Saccharomyces cerevisiae IMD2 Inosine-5'-monophosphate dehydrogenase 2

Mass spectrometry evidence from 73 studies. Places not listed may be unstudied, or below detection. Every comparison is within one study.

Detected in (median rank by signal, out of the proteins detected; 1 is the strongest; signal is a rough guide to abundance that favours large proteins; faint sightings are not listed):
• cultured cells	rank 740 of 3200 (63 studies, middle half 450 to 1500)

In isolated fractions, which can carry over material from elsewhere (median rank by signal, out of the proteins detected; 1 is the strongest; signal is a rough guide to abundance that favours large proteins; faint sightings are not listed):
• cultured cells, 24,000 g pellet	rank 380 of 3400 (1 study)
• cultured cells, 78,000 g pellet	rank 420 of 2800 (1 study)
• cultured cells, chromatin	rank 560 of 4600 (1 study)
• cultured cells, 12,000 g pellet	rank 500 of 3600 (1 study)
• cultured cells, nucleus	rank 550 of 3400 (1 study)
• cultured cells, soluble fraction	rank 600 of 2700 (1 study)
• cultured cells, mitochondria	rank 840 of 4100 (1 study)
• cultured cells, 6,000 g pellet	rank 880 of 4000 (1 study)

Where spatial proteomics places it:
• cytosol	yeast cells

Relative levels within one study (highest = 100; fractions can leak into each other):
• fractions of cultured cells: 24,000 g pellet 100, 12,000 g pellet 83, 78,000 g pellet 73, 6,000 g pellet 49, down to 1,000 g pellet 8

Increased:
• tunicamycin (2 h) vs untreated — wild-type Saccharomyces cerevisiae cells grown in SCD medium — 2× (n=4)
• two-compartment scale-down system with glucose gradients vs single well-mixed chemostat — glucose-limited chemostat cultures of Saccharomyces cerevisiae CEN.PK113-7D — 1.6× (n=18)
• Hsf1 depletion with Msn2/Msn4 deletion vs wild type, at 25 °C — Saccharomyces cerevisiae cells — 2.3× (n=3)
• Hsf1 depletion with Msn2/Msn4 deletion vs wild type, at 37 °C for 60 min — Saccharomyces cerevisiae cells — 2.6× (n=3)
• Hsf1 depletion with Msn2/Msn4 deletion vs wild type, at 42 °C for 60 min — Saccharomyces cerevisiae cells — 3.5× (n=3)
• Hsf1 depletion with Msn2/Msn4 deletion vs control strain, at 37 °C for 30 min — Saccharomyces cerevisiae anchor-away strain cells — 1.9× (n=3)
• Hsf1 depletion with Msn2/Msn4 deletion vs control strain, at 42 °C for 30 min — Saccharomyces cerevisiae anchor-away strain cells — 1.8× (n=3)
• strain YSy764 vs wild-type BY4741, both in SCG medium — Saccharomyces cerevisiae cells — 1.8× (n=3)

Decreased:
• rpn4 deletion vs wild type, both untreated — wild-type Saccharomyces cerevisiae cells grown in SCD medium — 1.9× (n=4)
• nitrogen limitation (C/N 30) vs carbon limitation — Saccharomyces cerevisiae chemostat cultures at dilution rate 0.2 per hour — 1.6× (n=2)
• nitrogen limitation (C/N 50) vs carbon limitation — Saccharomyces cerevisiae chemostat cultures at dilution rate 0.2 per hour — 1.8× (n=2)
• spe1 deletion vs wild type, both under 6 h nitrogen starvation — Saccharomyces cerevisiae BY4741 yeast cells — 2.5× (n=4)
• PMR1 deletion vs wild type — Saccharomyces cerevisiae cells grown on synthetic minimal glucose medium for 24 h — 1.3× (n=3)
• ubc4 deletion vs wild type — exponentially growing Saccharomyces cerevisiae W303 cells in YEPD medium at 25 °C — 1.7× (n=3)
• ethanol vs glucose as carbon source, wild type — Saccharomyces cerevisiae cells — 2.5× (n=4)
• glucose starvation in SC medium for 1 h vs exponential growth in glucose medium — haploid Saccharomyces cerevisiae cells grown in SCD medium — 3.1× (n=4)
• glucose starvation in SC medium for 20 h vs exponential growth in glucose medium — haploid Saccharomyces cerevisiae cells grown in SCD medium — 3.6× (n=4)

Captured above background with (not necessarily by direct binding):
• telomeric DNA bait vs control DNA bait pull-down — pull-downs with DNA baits from soluble protein extracts of wild-type Saccharomyces cerevisiae cells — 24× (n=4)
• telomeric DNA bait vs control DNA bait pull-down — pull-downs with DNA baits from soluble protein extracts of telomerase-negative (tlc1) Saccharomyces cerevisiae cells at senescence — 32× (n=4)
• Prp43-TAP pull-down vs untagged control pull-down — TAP pull-downs from Saccharomyces cerevisiae BY4741 cells grown in YPD — 9.4× (n=4)
• ALFA-tagged Lcb1 lacking transmembrane helix 1 pull-down vs untagged control pull-down — anti-ALFA pull-downs from Saccharomyces cerevisiae cells — 4.4× (n=3)
• Utp18-GFP pull-down vs GFP alone, both with b2-DHFR clogger induced — GFP-Trap pull-downs from baker's yeast cells — quantified only in Utp18 clogger (n=4)